Fumble, isoform B (fbl) in Drosophila melanogaster

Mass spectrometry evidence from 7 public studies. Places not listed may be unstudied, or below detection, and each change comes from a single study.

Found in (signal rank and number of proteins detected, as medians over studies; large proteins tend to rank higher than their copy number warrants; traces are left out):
larva: #940 of 5000 (1 study)
prepupa: #1500 of 6900 (1 study)
S2R+ cells: #1200 of 4200 (1 study)
midgut: #1200 of 2400 (1 study)
head: #2900 of 5800 (2 studies, 2300 to 3600)
testis: #3400 of 5700 (1 study)

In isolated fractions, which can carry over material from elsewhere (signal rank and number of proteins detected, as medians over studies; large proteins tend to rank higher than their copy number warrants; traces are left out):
L2-4 cells, cytoplasm: #900 of 3300 (1 study)

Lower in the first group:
Fl(2)d knockdown vs lacZ control knockdown [Drosophila S2R+ cells]: 1.6× (n=4)
Virilizer knockdown vs lacZ control knockdown [Drosophila S2R+ cells]: 1.7× (n=4)